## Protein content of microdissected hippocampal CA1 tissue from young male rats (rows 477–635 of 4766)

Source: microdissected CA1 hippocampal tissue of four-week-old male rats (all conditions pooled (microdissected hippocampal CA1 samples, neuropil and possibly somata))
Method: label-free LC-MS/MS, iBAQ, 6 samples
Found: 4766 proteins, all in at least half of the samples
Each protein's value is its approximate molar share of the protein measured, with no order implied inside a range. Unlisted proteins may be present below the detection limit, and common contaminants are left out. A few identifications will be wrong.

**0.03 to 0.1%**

| gene | description |
| --- | --- |
| Calb1 | Calbindin |
| Cct8 | T-complex protein 1 subunit theta |
| Hnrnpl | Heterogeneous nuclear ribonucleoprotein L |
| Immt | MICOS complex subunit Mic60 |
| Myl12b/Rlc-a | Myosin regulatory light chain 12B |
| Ndufa11 | NADH dehydrogenase [ubiquinone] 1 alpha subcomplex subunit 11 |
| Ntm | Neurotrimin |
| Rbx1 | E3 ubiquitin-protein ligase RBX1 |
| Rplp0 | Large ribosomal subunit protein uL10 |
| Scamp1 | Secretory carrier-associated membrane protein 1 |
| Septin3 | Neuronal-specific septin-3 |
| Slc6a1 | Sodium- and chloride-dependent GABA transporter 1 |
| Tst | Thiosulfate sulfurtransferase |
| Txnl1 | Thioredoxin-like protein 1 |
| Wfs1 | Wolframin ER transmembrane glycoprotein |

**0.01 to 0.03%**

| gene name | protein |
| --- | --- |
| Add2 | Beta-adducin |
| Ahcy | Adenosylhomocysteinase |
| Alcam | CD166 antigen |
| Aldh5a1 | Succinate-semialdehyde dehydrogenase, mitochondrial |
| Anks1b | Ankyrin repeat and sterile alpha motif domain-containing protein 1B |
| Anp32a | Acidic leucine-rich nuclear phosphoprotein 32 family member A |
| Atox1 | Copper transport protein ATOX1 |
| Atp2b2 | Plasma membrane calcium-transporting ATPase 2 |
| Atp2b3 | Plasma membrane calcium-transporting ATPase 3 |
| Atp5mpl | ATP synthase subunit ATP5MPL, mitochondrial |
| Atp6v1g1 | V-type proton ATPase subunit G |
| Bdh1 | D-beta-hydroxybutyrate dehydrogenase, mitochondrial |
| Ca2 | Carbonic anhydrase 2 |
| Cadps | Calcium-dependent secretion activator 1 |
| Camk1d | calcium/calmodulin-dependent protein kinase |
| Cand1 | Cullin-associated NEDD8-dissociated protein 1 |
| Canx | Calnexin |
| Cct2 | T-complex protein 1 subunit beta |
| Cct5 | T-complex protein 1 subunit epsilon |
| Cct7 | T-complex protein 1 subunit eta |
| Cfl2 | Cofilin 2 |
| Cst3 | Cystatin-C |
| Ctnnb1 | Catenin beta-1 |
| Cyfip2 | Cytoplasmic FMR1-interacting protein |
| Cyrib | Fam49b protein |
| Dbnl | Drebrin-like protein |
| Dlg2 | Disks large homolog 2 |
| Dlst | Dihydrolipoyllysine-residue succinyltransferase component of 2-oxoglutarate dehydrogenase complex, mitochondrial |
| Dnajc6 | Auxilin |
| Dnm1l | Dynamin-1-like protein |
| Dynlrb1 | Dynein light chain roadblock-type 1 |
| Ehd3 | EH domain-containing protein 3 |
| Eif4h | Eukaryotic translation initiation factor 4H |
| Elob | Elongin-B |
| Eloc | Elongin-C |
| Epb41l3 | Erythrocyte membrane protein band 4.1-like 3 |
| Erp29 | Endoplasmic reticulum resident protein 29 |
| Esd | S-formylglutathione hydrolase |
| Fam49a |  |
| Gnaz | Guanine nucleotide-binding protein G(z) subunit alpha |
| Gnb5 | Guanine nucleotide-binding protein subunit beta-5 |
| Gng7 | Guanine nucleotide-binding protein G(I)/G(S)/G(O) subunit gamma-7 |
| Gria1 | Glutamate receptor 1 |
| Gsto1 | Glutathione S-transferase omega-1 |
| Gstp1 | Glutathione S-transferase P |
| Hapln1 | Hyaluronan and proteoglycan link protein 1 |
| Hebp1 | Heme-binding protein 1 |
| Hnrnpa1 | Heterogeneous nuclear ribonucleoprotein A1 |
| Hnrnpu | Heterogeneous nuclear ribonucleoprotein U |
| Hprt1 | Hypoxanthine-guanine phosphoribosyltransferase |
| Hsp90b1 | Endoplasmin |
| Itpa | Inosine triphosphate pyrophosphatase |
| Ivd | Isovaleryl-CoA dehydrogenase, mitochondrial |
| Jpt1 | Jupiter microtubule associated homolog 1 |
| Lancl1 | Glutathione S-transferase LANCL1 |
| LOC683884 | Acyl carrier protein |
| Lxn | Latexin |
| Lynx1 | Ly-6/neurotoxin-like protein 1 |
| Maoa | Amine oxidase [flavin-containing] A |
| Map6 | Microtubule-associated protein 6 |
| Mapre1 | Microtubule-associated protein RP/EB family member 1 |
| Mapre2 | Microtubule-associated protein RP/EB family member 2 |
| Mrps36 |  |
| Myh10 | Myosin-10 |
| Ncan | Neurocan core protein |
| Nckap1 | Nck-associated protein 1 |
| Ndufa6 | NADH dehydrogenase [ubiquinone] 1 alpha subcomplex subunit 6 |
| Ndufa9 | NADH dehydrogenase [ubiquinone] 1 alpha subcomplex subunit 9, mitochondrial |
| Ndufb5 | NADH dehydrogenase [ubiquinone] 1 beta subcomplex subunit 5, mitochondrial |
| Ndufb7 | NADH dehydrogenase [ubiquinone] 1 beta subcomplex subunit 7 |
| Nherf1 | Na(+)/H(+) exchange regulatory cofactor NHE-RF1 |
| Nptx1 | Neuronal pentraxin-1 |
| Nt5dc3 | 5'-nucleotidase domain containing 3 |
| Nutf2 | Nuclear transport factor 2 |
| Oxr1 | Oxidation resistance protein 1 |
| Palm | Paralemmin-1 |
| Phf24 | PHD finger protein 24 |
| Ppa1 | inorganic diphosphatase |
| Ppid | Peptidyl-prolyl cis-trans isomerase D |
| Ppp1r7 | Protein phosphatase 1 regulatory subunit 7 |
| Ppp3cb | Serine/threonine-protein phosphatase 2B catalytic subunit beta isoform |
| Prdx3 | Thioredoxin-dependent peroxide reductase, mitochondrial |
| Prkaca | cAMP-dependent protein kinase catalytic subunit alpha |
| Prps1 | Ribose-phosphate pyrophosphokinase 1 |
| Prrt2 | Proline-rich transmembrane protein 2 |
| Psat1 | Phosphoserine aminotransferase |
| Psma6 | Proteasome subunit alpha type-6 |
| Psma7 | Proteasome subunit alpha type-7 |
| Psmb2 | Proteasome subunit beta type-2 |
| Q71DI1 | Dermcidin |
| Rab1A | Ras-related protein Rab-1A |
| Rab3c | Ras-related protein Rab-3C |
| Rack1 | Small ribosomal subunit protein RACK1 |
| Rap2b | Ras-related protein Rap-2b |
| Reep5 | Receptor expression-enhancing protein 5 |
| Rpl17 | Large ribosomal subunit protein uL22 |
| Rpl19 | Large ribosomal subunit protein eL19 |
| Rpl23 | Large ribosomal subunit protein uL14 |
| Rpl24 | Large ribosomal subunit protein eL24 |
| Rpl26 | Large ribosomal subunit protein uL24 |
| Rpl27 | Large ribosomal subunit protein eL27 |
| Rpl3 | Large ribosomal subunit protein uL3 |
| Rpl30 | Large ribosomal subunit protein eL30 |
| Rpl32 | Large ribosomal subunit protein eL32 |
| Rpl36 | Large ribosomal subunit protein eL36 |
| Rpl38 | Large ribosomal subunit protein eL38 |
| Rpl5 | Large ribosomal subunit protein uL18 |
| Rpl6 | Large ribosomal subunit protein eL6 |
| Rps11 | Small ribosomal subunit protein uS17 |
| Rps15a | Small ribosomal subunit protein uS8 |
| Rps16 | Small ribosomal subunit protein uS9 |
| Rps18 | Small ribosomal subunit protein uS13 |
| Rps25 | Small ribosomal subunit protein eS25 |
| Rps27 | Small ribosomal subunit protein eS27 |
| Rps28 | Small ribosomal subunit protein eS28 |
| Rps3 | Small ribosomal subunit protein uS3 |
| Rps3a | Small ribosomal subunit protein eS1 |
| Rps4x | Small ribosomal subunit protein eS4 |
| Sdhb | Succinate dehydrogenase [ubiquinone] iron-sulfur subunit, mitochondrial |
| Septin6 | Septin |
| Septin8 | Septin-8 |
| Sfxn5 | Sideroflexin-5 |
| Sh3bgrl | SH3 domain-binding glutamic acid-rich-like protein |
| Sh3gl1 | Endophilin-A2 |
| Sh3glb2 | Endophilin-B2 |
| Sirt2 | NAD-dependent protein deacetylase sirtuin-2 |
| Slc3a2 | Amino acid transporter heavy chain SLC3A2 |
| Slc8a2 | Sodium/calcium exchanger 2 |
| Sod1 | Superoxide dismutase [Cu-Zn] |
| Srsf3 | Serine/arginine-rich splicing factor 3 |
| St13 | Hsc70-interacting protein |
| Stmn1 | Stathmin |
| Syngr3 | Synaptogyrin 3 |
| Synpr | Synaptoporin |
| Tceal6 | Transcription elongation factor A like 3 |
| Tcp1 | T-complex protein 1 subunit alpha |
| Timm8a | Mitochondrial import inner membrane translocase subunit Tim8 A |
| Tmod2 | Tropomodulin-2 |
| Tnr | Tenascin-R |
| Ube2v2 | Ubiquitin-conjugating enzyme E2 variant 2 |
| Ubqln2 | Ubiquilin 2 |
| Ufm1 | Ubiquitin-fold modifier 1 |
| Uqcr10 | Complex III subunit 9 |
| Vps29 | Vacuolar protein sorting-associated protein 29 |